Metabolites identified in stool from people with inflammatory bowel disease

Stool samples from people with inflammatory bowel disease, collected within a study involving hyperbaric treatment, were extracted and analysed by reversed-phase liquid chromatography with tandem mass spectrometry in positive ion mode. Compounds were named by matching their fragment spectra to reference libraries. The list therefore covers only molecules that ionize well in this mode and have library matches, not the full stool metabolome.

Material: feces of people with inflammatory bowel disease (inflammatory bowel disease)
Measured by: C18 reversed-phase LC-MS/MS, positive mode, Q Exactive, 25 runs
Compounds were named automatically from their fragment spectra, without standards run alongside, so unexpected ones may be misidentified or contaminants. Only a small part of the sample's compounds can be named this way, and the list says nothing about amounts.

Cholic acid	found in 21 of 25 runs
Methionine	found in 21 of 25 runs
Tyrosyl-proline	found in 20 of 25 runs
N1-Acetylspermidine	found in 18 of 25 runs
Piperine	found in 17 of 25 runs
Asparaginyl-phenylalanine	found in 16 of 25 runs
Phenylalanine	found in 16 of 25 runs
Hypaphorine	found in 15 of 25 runs
Asp-Phe	found in 12 of 25 runs
Glycocholic acid	found in 11 of 25 runs
Citrulline	found in 10 of 25 runs
Indolelactic acid	found in 10 of 25 runs
Glycyl-phenylalanine	found in 9 of 25 runs
Serylphenylalanine	found in 9 of 25 runs
Glycoursodeoxycholic acid	found in 8 of 25 runs
Trihydroxycholestanoic acid	found in 8 of 25 runs
N-Acetylphenylalanine	found in 7 of 25 runs
N1-Acetylspermine	found in 7 of 25 runs
Valylproline	found in 7 of 25 runs
Arginine	found in 6 of 25 runs
N,N'-Diacetylcadaverine	found in 6 of 25 runs
N,N'-Diacetylputrescine	found in 6 of 25 runs
N-Acetylmesalazine	found in 6 of 25 runs
N-Acetylputrescine	found in 6 of 25 runs
Tetrahydroharman-3-carboxylic acid	found in 6 of 25 runs
Thr-Phe	found in 6 of 25 runs
CAR 2:0	found in 5 of 25 runs
Glu-Tyr	found in 5 of 25 runs
Glycyl-Valine	found in 5 of 25 runs
Met-Phe	found in 5 of 25 runs
Phenylacetylglutamine	found in 5 of 25 runs
Thr-Pro	found in 5 of 25 runs
Feruloylputrescine	found in 4 of 25 runs
Glutamic acid	found in 4 of 25 runs
Histidine	found in 4 of 25 runs
Met-Val	found in 4 of 25 runs
N-Acetyltryptophan	found in 4 of 25 runs
Piperolein B	found in 4 of 25 runs
pyroGlu-Pro	found in 4 of 25 runs
Tyr-C4:0	found in 4 of 25 runs
3a-7,12-Diketo-cholanic acid	found in 3 of 25 runs
Gly-Tyr	found in 3 of 25 runs
Glycerophosphocholine	found in 3 of 25 runs
Kynurenine	found in 3 of 25 runs
Lithocholic acid	found in 3 of 25 runs
Ondansetron	found in 3 of 25 runs
Prolylarginine	found in 3 of 25 runs
Trp-Phe	found in 3 of 25 runs
2-(3-Carboxypropanoylamino)-3-indol-3-ylpropanoic acid	found in 2 of 25 runs
Benzoylcarnitine	found in 2 of 25 runs
Citalopram	found in 2 of 25 runs
Cortisol	found in 2 of 25 runs
Diferuloylputrescine	found in 2 of 25 runs
Gly-Met	found in 2 of 25 runs
Met-C4:0	found in 2 of 25 runs
N6-Threonylcarbamoyladenosine	found in 2 of 25 runs
Pantothenic acid	found in 2 of 25 runs
Pro-Val	found in 2 of 25 runs
Riboflavin	found in 2 of 25 runs
Spermidine	found in 2 of 25 runs

Primary and glycine-conjugated bile acids, short dipeptides and acetylated polyamines such as N1-acetylspermidine and diacetylputrescine recur across many samples, in keeping with host digestion and gut microbial metabolism. Several identifications come from medication or diet rather than host metabolism: N-acetylmesalazine is the main metabolite of mesalazine, a standard IBD drug, ondansetron and citalopram are prescription drugs, and piperine and piperolein B come from black pepper. These reflect what individual patients took or ate.